PF3D7_1457900 (Uncharacterized protein) in Plasmodium falciparum [Q8IKQ1]

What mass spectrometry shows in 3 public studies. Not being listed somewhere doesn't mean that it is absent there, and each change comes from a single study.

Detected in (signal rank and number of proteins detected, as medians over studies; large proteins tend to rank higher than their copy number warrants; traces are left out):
- cultured cells | #860 of 4100 (1 study)
- asexual blood stage (Plasmodium falciparum with Homo sapiens) | #1700 of 5900 (1 study)
- gametocytes | #2900 of 4300 (1 study)

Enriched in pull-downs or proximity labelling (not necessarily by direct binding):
- streptavidin pull-downs from Plasmodium falciparum PfPhIL1-BirA-GFP blood-stage parasites vs streptavidin pull-downs from Plasmodium falciparum 3D7 blood-stage parasites | PhIL1-BirA-GFP with biotin vs wild-type 3D7 with biotin | 2.2x (n=2)